# CRK7 – Cysteine-rich receptor-like protein kinase 7 in Arabidopsis thaliana [Q8L7G3]

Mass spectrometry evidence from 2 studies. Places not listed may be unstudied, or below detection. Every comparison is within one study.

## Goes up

leaves of mature rosette of Arabidopsis thaliana; ciaf1-1 mutant vs wild type Col-0: 2.5-fold (n=2)
leaves of 28-day-old Arabidopsis thaliana plants; pNHP1 line vs wild type: 3.3-fold (n=3)
leaves of 28-day-old Arabidopsis thaliana plants; pNHP2 line vs wild type: 3.2-fold (n=3)